**Putative methyltransferase NSUN7 (NSUN7) in Homo sapiens**

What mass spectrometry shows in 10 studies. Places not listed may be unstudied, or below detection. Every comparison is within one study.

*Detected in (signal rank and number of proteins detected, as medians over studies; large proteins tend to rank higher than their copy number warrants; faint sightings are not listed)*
pancreas — no. 2000 of 6200 (1 study)
endometrium — no. 2400 of 4000 (1 study)
exocrine pancreas — no. 3100 of 6700 (1 study)
exocrine pancreas parenchyma — no. 3300 of 5900 (1 study)
pancreatic islets — no. 4100 of 6900 (1 study)
BLM cells — no. 4300 of 7700 (1 study)
SNU-423 cells — no. 4100 of 6600 (1 study)
Hep3B2.1-7 cells — no. 4200 of 6600 (1 study)
liver sinusoidal endothelial cells — no. 4300 of 6800 (1 study)
NCI-H1975 cells — no. 4700 of 7900 (1 study)
LPS141 cells — no. 4900 of 8200 (1 study)
SK-MEL-2 cells — no. 5200 of 8000 (1 study)

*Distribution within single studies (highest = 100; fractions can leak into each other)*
hepatocytes 100, liver sinusoidal endothelial cells 7
MCF7 cells 100, Jurkat cells 82, BLM cells 67, NCI-H1975 cells 57, down to K562 cells 3

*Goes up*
formalin-fixed paraffin-embedded testis biopsies from men with azoospermia | hypospermatogenesis vs obstructive azoospermia with normal spermatogenesis | 13-fold (n=9)
formalin-fixed paraffin-embedded testis biopsies from men with azoospermia | Sertoli cell only syndrome vs obstructive azoospermia with normal spermatogenesis | 28-fold (n=9)

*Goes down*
human induced pluripotent stem cells 201B7 vs human dermal fibroblasts HDF1388 in culture | iPSC 201B7 vs parental dermal fibroblasts | 1.7-fold (n=3)
formalin-fixed paraffin-embedded pancreas tissue from people | acinar cell carcinoma vs normal | 1.8-fold (n=9)

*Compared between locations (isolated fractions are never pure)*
Homo sapiens | liver sinusoidal endothelial cells vs hepatocytes | 13-fold lower (n=3)